Rhodotorula toruloides 40S ribosomal protein s23 (RHTO_06010)

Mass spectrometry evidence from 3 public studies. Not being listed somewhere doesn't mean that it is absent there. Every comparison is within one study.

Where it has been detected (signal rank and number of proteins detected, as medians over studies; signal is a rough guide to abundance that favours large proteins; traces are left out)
cultured cells — rank 29 of 2800 (3 studies, 1 to 440)

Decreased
Rhodotorula toruloides CBS 14 cells grown in batch bioreactor cultures under nitrogen limitation; xylose vs glucose as sole carbon source: 1.6x (n=3)
Rhodotorula toruloides cells grown on xylose in batch bioreactors; adapted strain with 20 mmol/L H2O2 (171 h) vs parental strain without H2O2 (168 h), both in late stationary phase: 1.8x (n=3)